SPIN1 Spindlin-1 in Sus scrofa

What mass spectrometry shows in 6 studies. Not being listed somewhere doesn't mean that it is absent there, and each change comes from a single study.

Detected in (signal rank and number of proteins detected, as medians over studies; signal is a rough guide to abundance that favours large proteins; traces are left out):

* lung; no. 2800 of 6100 (1 study)
* lung lower lobe; no. 2100 of 3200 (1 study)
* pituitary gland; no. 4100 of 6400 (1 study)
* pancreas; no. 4200 of 6500 (2 studies, 4100 to 4400)
* pancreatic ductal organoids; no. 5100 of 8300 (1 study)